## Cupriavidus necator Pyruvate kinase (pyk3)

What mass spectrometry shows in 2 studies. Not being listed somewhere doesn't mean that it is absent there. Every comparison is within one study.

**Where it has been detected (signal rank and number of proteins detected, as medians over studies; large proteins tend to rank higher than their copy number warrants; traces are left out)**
* cultured cells | rank 760 of 3100 (2 studies, 180 to 1300)

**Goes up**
* dilution rate 0.25 per h vs 0.05 per h, both fructose-limited, in Cupriavidus necator H16 cells from substrate-limited chemostats: 2.4x (n=4)

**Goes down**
* 5% CO2 vs 0.05% CO2, in Cupriavidus necator H16 strain 2071 autotrophic cultures: 5.8x (n=3)